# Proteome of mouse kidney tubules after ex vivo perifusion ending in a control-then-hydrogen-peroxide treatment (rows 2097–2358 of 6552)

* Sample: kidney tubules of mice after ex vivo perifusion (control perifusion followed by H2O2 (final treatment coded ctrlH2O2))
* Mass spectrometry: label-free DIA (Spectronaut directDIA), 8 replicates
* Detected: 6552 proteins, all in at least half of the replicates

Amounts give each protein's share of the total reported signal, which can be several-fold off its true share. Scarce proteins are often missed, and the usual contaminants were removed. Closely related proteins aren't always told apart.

Nidogen-2 (Nid2) [O88322]: 39 ppm; Syntaxin-binding protein 3 (Stxbp3) [Q60770]: 39 ppm; Sodium/mannose cotransporter SLC5A10 (Slc5a10) [Q5SWY8]: 39 ppm; Eukaryotic initiation factor 4A-II (Eif4a2) [P10630]: 39 ppm; Transmembrane 9 superfamily member 2 (Tm9sf2) [P58021]: 39 ppm; Hepatoma-derived growth factor-related protein 2 (Hdgfl2) [Q3UMU9]: 39 ppm; Large ribosomal subunit protein eL43 (Rpl37a) [P61514]: 39 ppm; ERO1-like protein alpha (Ero1a) [Q8R180]: 39 ppm; Splicing factor 3B subunit 6 (Sf3b6) [P59708]: 39 ppm.
Eukaryotic translation initiation factor 6 (Eif6) [O55135]: 39 ppm; 3-oxoacyl-[acyl-carrier-protein] synthase, mitochondrial (Oxsm) [Q9D404]: 39 ppm; Kelch domain-containing protein 7A (Klhdc7a) [A2APT9]: 39 ppm; NADPH oxidase 4 (Nox4) [Q9JHI8]: 39 ppm, seen in 7 of 8; Cytochrome c oxidase subunit 5A, mitochondrial (Cox5a) [P12787]: 39 ppm; Large ribosomal subunit protein uL22m (Mrpl22) [Q8BU88]: 39 ppm; Coiled-coil domain-containing protein 93 (Ccdc93) [Q7TQK5]: 39 ppm; Transmembrane protein 120A (Tmem120a) [Q8C1E7]: 39 ppm, seen in 7 of 8; Phosphatidylcholine transfer protein (Pctp) [P53808]: 39 ppm.
Large ribosomal subunit protein uL30m (Mrpl30) [Q9D7N6]: 38 ppm; Fructose-1,6-bisphosphatase isozyme 2 (Fbp2) [P70695]: 38 ppm; Uncharacterized protein C7orf57 homolog (Gm11992) [Q5SS90]: 38 ppm; Four and a half LIM domains protein 3 (Fhl3) [Q9R059]: 38 ppm; Sorbin and SH3 domain-containing protein 2 (Sorbs2) [Q3UTJ2]: 38 ppm; Large ribosomal subunit protein mL53 (Mrpl53) [Q9D1H8]: 38 ppm; Heterogeneous nuclear ribonucleoprotein U-like protein 1 (Hnrnpul1) [Q8VDM6]: 38 ppm; Thymidylate kinase (Dtymk) [P97930]: 38 ppm; Ncbp2 antisense 2 (head to head) (Ncbp2as2) [A0A0J9YTR2]: 38 ppm.
Ribose-phosphate pyrophosphokinase 1 (Prps1) [Q9D7G0]: 38 ppm; Syntaxin-8 (Stx8) [O88983]: 38 ppm; ADP-ribosylation factor-like protein 2 (Arl2) [Q9D0J4]: 38 ppm; Synaptosomal-associated protein 29 (Snap29) [Q9ERB0]: 38 ppm; Thioredoxin reductase 3 (Txnrd3) [Q99MD6]: 38 ppm; ATP-dependent RNA helicase DHX15 (Dhx15) [O35286]: 38 ppm; Odorant-binding protein 1a (Obp1a) [Q9D3H2]: 38 ppm; Pituitary tumor-transforming gene 1 protein-interacting protein (Pttg1ip) [Q8R143]: 38 ppm; Cullin-3 (Cul3) [Q9JLV5]: 38 ppm.
InaD-like protein (Patj) [Q63ZW7]: 38 ppm; Auxilin (Dnajc6) [Q80TZ3]: 38 ppm; E3 ubiquitin-protein ligase NEDD4 (Nedd4) [P46935]: 38 ppm; DBIRD complex subunit ZNF326 (Znf326) [O88291]: 38 ppm; Furin (Furin) [P23188]: 38 ppm; Sterol-4-alpha-carboxylate 3-dehydrogenase, decarboxylating (Nsdhl) [Q9R1J0]: 38 ppm; Corrinoid adenosyltransferase MMAB (Mmab) [Q9D273]: 38 ppm; Cation-independent mannose-6-phosphate receptor (Igf2r) [Q07113]: 38 ppm; RNA-binding protein FXR2 (Fxr2) [Q9WVR4]: 38 ppm.
N-acylneuraminate cytidylyltransferase (Cmas) [Q99KK2]: 38 ppm; Syntaxin-4 (Stx4) [P70452]: 38 ppm; Serum paraoxonase/lactonase 3 (Pon3) [Q62087]: 38 ppm; Putative lipid scramblase CLPTM1 (Clptm1) [Q8VBZ3]: 38 ppm; PDZ and LIM domain protein 5 (Pdlim5) [Q8CI51]: 37 ppm; Rho guanine nucleotide exchange factor 40 (Arhgef40) [Q3UPH7]: 37 ppm; Guanine nucleotide exchange factor MSS4 (Rabif) [Q91X96]: 37 ppm; Transmembrane protein 176B (Tmem176b) [Q9R1Q6]: 37 ppm; Serine/threonine-protein phosphatase PP1-gamma catalytic subunit (Ppp1cc) [P63087]: 37 ppm.
Mitochondrial adenyl nucleotide antiporter SLC25A25 (Slc25a25) [A2ASZ8]: 37 ppm; Ensconsin (Map7) [O88735]: 37 ppm; Desmin (Des) [P31001]: 37 ppm; NEDD8-activating enzyme E1 catalytic subunit (Uba3) [Q8C878]: 37 ppm; RuvB-like 2 (Ruvbl2) [Q9WTM5]: 37 ppm; Chloride channel protein ClC-Kb (Clcnkb) [Q9WUB6]: 37 ppm, seen in 7 of 8; Platelet-activating factor acetylhydrolase IB subunit alpha1 (Pafah1b3) [Q61205]: 37 ppm; Acyl-CoA-binding protein (Dbi) [P31786]: 37 ppm; Ubiquitin carboxyl-terminal hydrolase 2 (Usp2) [O88623]: 37 ppm.
Mitochondrial glutathione transporter SLC25A40 (Slc25a40) [Q8BGP6]: 37 ppm; Aminoacyl tRNA synthase complex-interacting multifunctional protein 1 (Aimp1) [P31230]: 37 ppm; 5'-AMP-activated protein kinase subunit gamma-1 (Prkag1) [O54950]: 37 ppm; Cytochrome b5 reductase 4 (Cyb5r4) [Q3TDX8]: 37 ppm, seen in 6 of 8; Mitochondrial coenzyme A diphosphatase NUDT8 (Nudt8) [Q9CR24]: 37 ppm; Bridge-like lipid transfer protein family member 3A (Bltp3a) [B2KF50]: 37 ppm; Xaa-Pro aminopeptidase 2 (Xpnpep2) [B1AVD1]: 37 ppm; Phosphoserine phosphatase (Psph) [Q99LS3]: 37 ppm; Dolichol-phosphate mannosyltransferase subunit 3 (Dpm3) [Q9D1Q4]: 37 ppm.
Glycogen synthase kinase-3 alpha (Gsk3a) [Q2NL51]: 37 ppm; Transmembrane protein 177 (Tmem177) [Q8BPE4]: 37 ppm; Solute carrier family 25 member 36 (Slc25a36) [Q922G0]: 37 ppm; Protein DEK (Dek) [Q7TNV0]: 37 ppm; Golgi-resident adenosine 3',5'-bisphosphate 3'-phosphatase (Bpnt2) [Q80V26]: 37 ppm, seen in 7 of 8; Fatty-acid amide hydrolase 1 (Faah) [O08914]: 37 ppm; 12S rRNA N(4)-cytidine methyltransferase METTL15 (Mettl15) [Q9DCL4]: 37 ppm; Calcium-regulated heat stable protein 1 (Carhsp1) [Q9CR86]: 37 ppm; Outer mitochondrial transmembrane helix translocase (Atad1) [Q9D5T0]: 37 ppm.
Complement component receptor 1-like protein (Cr1l) [Q64735]: 37 ppm; Palladin (Palld) [Q9ET54]: 37 ppm; Serine/threonine-protein phosphatase 6 regulatory subunit 3 (Ppp6r3) [Q922D4]: 37 ppm; Large ribosomal subunit protein eL42 (Rpl36a) [P83882]: 37 ppm; Rap1 GTPase-activating protein 2 (Rap1gap2) [Q5SVL6]: 37 ppm; Nicotinamide/nicotinic acid mononucleotide adenylyltransferase 3 (Nmnat3) [Q99JR6]: 37 ppm; Trafficking protein particle complex subunit 6B (Trappc6b) [Q9D289]: 36 ppm; Drebrin (Dbn1) [Q9QXS6]: 36 ppm; Polyadenylate-binding protein (Pabpc4) [Q6PHQ9]: 36 ppm.
Annexin A3 (Anxa3) [O35639]: 36 ppm; Thioredoxin reductase 2, mitochondrial (Txnrd2) [Q9JLT4]: 36 ppm; Acidic mammalian chitinase (Chia) [Q91XA9]: 36 ppm; Putative RNA-binding protein Luc7-like 1 (Luc7l) [Q9CYI4]: 36 ppm; Leukocyte surface antigen CD47 (Cd47) [Q61735]: 36 ppm; Dolichyl-phosphate beta-glucosyltransferase (Alg5) [Q9DB25]: 36 ppm; Peroxisomal membrane protein PEX14 (Pex14) [Q9R0A0]: 36 ppm; Etoposide-induced protein 2.4 (Ei24) [Q61070]: 36 ppm; RNA-binding protein 47 (Rbm47) [Q91WT8]: 36 ppm.
Phospholipid scramblase 2 (Plscr2) [Q9DCW2]: 36 ppm; Chloride channel CLIC-like protein 1 (Clcc1) [Q99LI2]: 36 ppm; Valine--tRNA ligase, mitochondrial (Vars2) [Q3U2A8]: 36 ppm; VIP36-like protein (Lman2l) [P59481]: 36 ppm; GTPase KRas (Kras) [P32883]: 36 ppm; Serine palmitoyltransferase 2 (Sptlc2) [P97363]: 36 ppm; ATP synthase subunit s, mitochondrial (Dmac2l) [Q9CRA7]: 36 ppm; Hippocalcin-like protein 1 (Hpcal1) [P62748]: 36 ppm; Dystroglycan 1 (Dag1) [Q62165]: 36 ppm.
Mitochondrial import receptor subunit TOM40 homolog (Tomm40) [Q9QYA2]: 36 ppm; Transmembrane protein 205 (Tmem205) [Q91XE8]: 36 ppm; Vacuole membrane protein 1 (Vmp1) [Q99KU0]: 36 ppm; Ras-related protein Rab-1A (Rab1a) [P62821]: 36 ppm; NEDD8-activating enzyme E1 regulatory subunit (Nae1) [Q8VBW6]: 36 ppm; Oxidoreductase NAD-binding domain-containing protein 1 (Oxnad1) [Q8VE38]: 36 ppm; Nischarin (Nisch) [Q80TM9]: 36 ppm; Small ribosomal subunit protein uS11m (Mrps11) [Q9DCA2]: 36 ppm; Pleckstrin homology-like domain family B member 2 (Phldb2) [Q8K1N2]: 36 ppm.
Atlastin-3 (Atl3) [Q91YH5]: 36 ppm; Membrane progesterone receptor epsilon (Paqr9) [Q6TCG2]: 36 ppm; Kinesin family member 13B (Kif13b) [A0A286YCV9]: 36 ppm; Tryptophan--tRNA ligase, mitochondrial (Wars2) [Q9CYK1]: 36 ppm; COMM domain-containing protein 7 (Commd7) [Q8BG94]: 36 ppm; Sorting nexin-4 (Snx4) [Q91YJ2]: 36 ppm; PAX3- and PAX7-binding protein 1 (Paxbp1) [P58501]: 36 ppm; Uridine-cytidine kinase 1 (Uck1) [P52623]: 36 ppm; Large ribosomal subunit protein uL4m (Mrpl4) [Q9DCU6]: 36 ppm.
Protein MIX23 (Mix23) [Q8R3Q6]: 36 ppm; Protein eva-1 homolog A (Eva1a) [Q91WM6]: 36 ppm; COMM domain-containing protein 10 (Commd10) [Q8JZY2]: 36 ppm, seen in 7 of 8; Ubiquilin-2 (Ubqln2) [Q9QZM0]: 36 ppm; Rho guanine nucleotide exchange factor 16 (Arhgef16) [Q3U5C8]: 35 ppm; Large ribosomal subunit protein mL48 (Mrpl48) [Q8JZS9]: 35 ppm; Resistin (Retn) [Q99P87]: 35 ppm; Ragulator complex protein LAMTOR5 (Lamtor5) [Q9D1L9]: 35 ppm, seen in 7 of 8; Phospholipid scramblase 1 (Plscr1) [Q9JJ00]: 35 ppm.
Serine-threonine kinase receptor-associated protein (Strap) [Q9Z1Z2]: 35 ppm; Mitochondrial potassium channel (Ccdc51) [Q3URS9]: 35 ppm; 2-hydroxyacylsphingosine 1-beta-galactosyltransferase (Ugt8) [Q64676]: 35 ppm; Small nuclear ribonucleoprotein F (Snrpf) [P62307]: 35 ppm; ADP-ribosylation factor-like protein 1 (Arl1) [P61211]: 35 ppm, seen in 7 of 8; MISP family member 3 (Misp3) [A0A087WQ89]: 35 ppm; Deubiquitinase OTUD6B (Otud6b) [Q8K2H2]: 35 ppm; Actin-binding LIM protein 1 (Ablim1) [Q8K4G5]: 35 ppm; Cullin-5 (Cul5) [Q9D5V5]: 35 ppm.
Inositol 1,4,5-trisphosphate-gated calcium channel ITPR2 (Itpr2) [Q9Z329]: 35 ppm; Large ribosomal subunit protein uL16m (Mrpl16) [Q99N93]: 35 ppm; RNA-binding protein Musashi homolog 2 (Msi2) [Q920Q6]: 35 ppm; DDRGK domain-containing protein 1 (Ddrgk1) [Q80WW9]: 35 ppm; Peroxisomal ATPase PEX6 (Pex6) [Q99LC9]: 35 ppm; Cytochrome P450 4A14 (Cyp4a14) [O35728]: 35 ppm; WW domain-binding protein 2 (Wbp2) [P97765]: 35 ppm; Transcobalamin-2 (Tcn2) [O88968]: 35 ppm; Polypeptide N-acetylgalactosaminyltransferase 1 (Galnt1) [O08912]: 35 ppm.
Nuclear pore complex protein Nup98-Nup96 (Nup98) [Q6PFD9]: 35 ppm; Pre-mRNA-splicing factor 38B (Prpf38b) [Q80SY5]: 35 ppm; Vacuolar protein sorting-associated protein 33A (Vps33a) [Q9D2N9]: 35 ppm; 1-acyl-sn-glycerol-3-phosphate acyltransferase alpha (Agpat1) [O35083]: 35 ppm, seen in 7 of 8; Solute carrier family 23 member 1 (Slc23a1) [Q9Z2J0]: 35 ppm; Golgi SNAP receptor complex member 2 (Gosr2) [O35166]: 35 ppm; 40-kDa huntingtin-associated protein (F8a1) [Q00558]: 35 ppm; DnaJ homolog subfamily A member 1 (Dnaja1) [P63037]: 35 ppm; Derlin-1 (Derl1) [Q99J56]: 35 ppm, seen in 7 of 8.
Large ribosomal subunit protein mL54 (Mrpl54) [Q9CPW3]: 35 ppm; Alpha-1-antitrypsin 1-1 (Serpina1a/Serpina1c) [P07758]: 35 ppm; Ankyrin repeat domain-containing protein 11 (Ankrd11) [E9Q4F7]: 35 ppm; Importin subunit alpha-5 (Kpna1) [Q60960]: 35 ppm; Hephaestin (Heph) [Q9Z0Z4]: 35 ppm, seen in 6 of 8; Oxysterol-binding protein-related protein 3 (Osbpl3) [Q9DBS9]: 34 ppm; Exocyst complex component 3-like 2 (Exoc3l2) [D3YUP5]: 34 ppm; NLR family member X1 (Nlrx1) [Q3TL44]: 34 ppm; Ubiquitin-conjugating enzyme E2 R2 (Ube2r2) [Q6ZWZ2]: 34 ppm.
Synaptobrevin homolog YKT6 (Ykt6) [Q9CQW1]: 34 ppm; Transmembrane emp24 domain-containing protein 2 (Tmed2) [Q9R0Q3]: 34 ppm; Striatin-3 (Strn3) [Q9ERG2]: 34 ppm; Signal recognition particle 14 kDa protein (Srp14) [P16254]: 34 ppm; Oxysterol-binding protein-related protein 1 (Osbpl1a) [Q91XL9]: 34 ppm; Eukaryotic translation initiation factor 3 subunit G (Eif3g) [Q9Z1D1]: 34 ppm; Glycerol-3-phosphate phosphatase (Pgp) [Q8CHP8]: 34 ppm; Cytochrome c oxidase subunit 7A1, mitochondrial (Cox7a1) [P56392]: 34 ppm; Monocarboxylate transporter 1 (Slc16a1) [P53986]: 34 ppm.
Caveolae-associated protein 2 (Cavin2) [Q63918]: 34 ppm; Translocation protein SEC63 homolog (Sec63) [Q8VHE0]: 34 ppm; Protein S100-A10 (S100a10) [P08207]: 34 ppm; Paralemmin-3 (Palm3) [A2TJV2]: 34 ppm; Alanyl-tRNA editing protein Aarsd1 (Aarsd1) [Q3THG9]: 34 ppm; Probable rRNA-processing protein EBP2 (Ebna1bp2) [Q9D903]: 34 ppm; PEST proteolytic signal-containing nuclear protein (Pcnp) [Q6P8I4]: 34 ppm; Mitofusin-2 (Mfn2) [Q80U63]: 34 ppm; Ras-related protein Rab-32 (Rab32) [Q9CZE3]: 34 ppm.
Serine/threonine-protein kinase PAK 2 (Pak2) [Q8CIN4]: 34 ppm; Ras-related protein Rab-33B (Rab33b) [O35963]: 34 ppm; Band 3 anion transport protein (Slc4a1) [P04919]: 34 ppm; Angiotensin-converting enzyme (Ace) [P09470]: 33 ppm; Phosphopentomutase (Pgm2) [Q7TSV4]: 33 ppm; m-AAA protease-interacting protein 1, mitochondrial (Maip1) [Q8BHE8]: 33 ppm; E3 ubiquitin/ISG15 ligase TRIM25 (Trim25) [Q61510]: 33 ppm; Mitogen-activated protein kinase 14 (Mapk14) [P47811]: 33 ppm; Mitogen-activated protein kinase 3 (Mapk3) [Q63844]: 33 ppm.
DNA repair nuclease/redox regulator APEX1 (Apex1) [P28352]: 33 ppm; Adenosine 3'-phospho 5'-phosphosulfate transporter 1 (Slc35b2) [Q91ZN5]: 33 ppm; Beta-actin-like protein 2 (Actbl2) [Q8BFZ3]: 33 ppm; Protein prenyltransferase alpha subunit repeat containing 1 (Ptar1) [A0A494B9V8]: 33 ppm; Large proline-rich protein BAG6 (Bag6) [Q9Z1R2]: 33 ppm; tRNA N6-adenosine threonylcarbamoyltransferase (Osgep) [Q8BWU5]: 33 ppm, seen in 7 of 8; Small ribosomal subunit protein uS3m (Mrps24) [Q9CQV5]: 33 ppm, seen in 7 of 8; Transportin-1 (Tnpo1) [Q8BFY9]: 33 ppm; BRISC complex subunit Abraxas 2 (Abraxas2) [Q3TCJ1]: 33 ppm.
Macrophage migration inhibitory factor (Mif) [P34884]: 33 ppm; Tumor-associated calcium signal transducer 2 (Tacstd2) [Q8BGV3]: 33 ppm; Heterogeneous nuclear ribonucleoprotein H3 (Hnrnph3) [D3YWT1]: 33 ppm; Tissue alpha-L-fucosidase (Fuca1) [Q99LJ1]: 33 ppm; Vesicle transport protein SEC20 (Bnip1) [Q6QD59]: 33 ppm; Serine/threonine-protein phosphatase 5 (Ppp5c) [Q60676]: 33 ppm; Small ribosomal subunit protein uS2m (Mrps2) [Q924T2]: 33 ppm; Protein kinase C and casein kinase II substrate protein 3 (Pacsin3) [Q99JB8]: 33 ppm; Putative peptidyl-tRNA hydrolase PTRHD1 (Ptrhd1) [D3Z4S3]: 33 ppm.
Leucine-rich repeat-containing protein 19 (Lrrc19) [Q8BZT5]: 33 ppm; TraB domain-containing protein (Trabd) [Q99JY4]: 33 ppm; Protein Hook homolog 3 (Hook3) [Q8BUK6]: 33 ppm; Histamine N-methyltransferase (Hnmt) [Q91VF2]: 33 ppm; Signal recognition particle receptor subunit alpha (Srpra) [Q9DBG7]: 33 ppm; Scaffold attachment factor B1 (Safb) [D3YXK2]: 33 ppm; 28 kDa heat- and acid-stable phosphoprotein (Pdap1) [Q3UHX2]: 33 ppm; ATP-sensitive inward rectifier potassium channel 10 (Kcnj10) [Q9JM63]: 33 ppm; Sodium-dependent phosphate transport protein 1 (Slc17a1) [Q61983]: 33 ppm.
Serine/threonine-protein phosphatase 2A catalytic subunit alpha isoform (Ppp2ca) [P63330]: 33 ppm; Beta-2-syntrophin (Sntb2) [Q61235]: 33 ppm; Glycerol-3-phosphate acyltransferase 1, mitochondrial (Gpam) [Q61586]: 33 ppm; 2-hydroxyacyl-CoA lyase 2 (Ilvbl) [Q8BU33]: 33 ppm; Cell adhesion molecule 4 (Cadm4) [Q8R464]: 33 ppm; Mitochondrial intermediate peptidase (Mipep) [A6H611]: 33 ppm; Protein disulfide-isomerase TMX3 (Tmx3) [Q8BXZ1]: 33 ppm; Epithelial cell adhesion molecule (Epcam) [Q99JW5]: 33 ppm; Transmembrane emp24 domain-containing protein 5 (Tmed5) [Q9CXE7]: 33 ppm.
COMM domain-containing protein 1 (Commd1) [Q8K4M5]: 33 ppm; Insulin-like growth factor-binding protein 7 (Igfbp7) [Q61581]: 32 ppm; Prefoldin subunit 2 (Pfdn2) [O70591]: 32 ppm; Nuclear mitotic apparatus protein 1 (Numa1) [E9Q7G0]: 32 ppm; Splicing factor 3B subunit 4 (Sf3b4) [Q8QZY9]: 32 ppm; Phospholipid-transporting ATPase ABCA3 (Abca3) [Q8R420]: 32 ppm; Ribosome quality control complex subunit NEMF (Nemf) [Q8CCP0]: 32 ppm; Large ribosomal subunit protein mL49 (Mrpl49) [Q9CQ40]: 32 ppm; cAMP-dependent protein kinase type I-alpha regulatory subunit (Prkar1a) [Q9DBC7]: 32 ppm.
Mitochondrial import receptor subunit TOM34 (Tomm34) [Q9CYG7]: 32 ppm; Translocon-associated protein subunit delta (Ssr4) [Q62186]: 32 ppm; ADP-ribosylation factor GTPase-activating protein 2 (Arfgap2) [Q99K28]: 32 ppm; Tubulin-specific chaperone cofactor E-like protein (Tbcel) [Q8C5W3]: 32 ppm; Bis(5'-nucleosyl)-tetraphosphatase [asymmetrical] (Nudt2) [P56380]: 32 ppm; Solute carrier organic anion transporter family member 1A1 (Slco1a1) [Q9QXZ6]: 32 ppm; Oxysterol-binding protein-related protein 8 (Osbpl8) [B9EJ86]: 32 ppm; Casein kinase II subunit beta (Csnk2b) [P67871]: 32 ppm; Thioredoxin, mitochondrial (Txn2) [P97493]: 32 ppm.
3-beta-hydroxysteroid-Delta(8),Delta(7)-isomerase (Ebp) [P70245]: 32 ppm; NAD-dependent protein deacetylase sirtuin-3 (Sirt3) [Q8R104]: 32 ppm; Sodium/potassium-transporting ATPase subunit beta-3 (Atp1b3) [P97370]: 32 ppm; 26S proteasome non-ATPase regulatory subunit 12 (Psmd12) [Q9D8W5]: 32 ppm; Adaptin ear-binding coat-associated protein 2 (Necap2) [Q9D1J1]: 32 ppm; Sorting nexin-7 (Snx7) [Q9CY18]: 32 ppm; Porphobilinogen deaminase (Hmbs) [P22907]: 32 ppm; Peroxisomal membrane protein PMP34 (Slc25a17) [O70579]: 32 ppm; Cytochrome P450, family 2, subfamily j, polypeptide 11 (Cyp2j11) [Q3UNV2]: 32 ppm.
KICSTOR complex protein SZT2 (Szt2) [A2A9C3]: 32 ppm.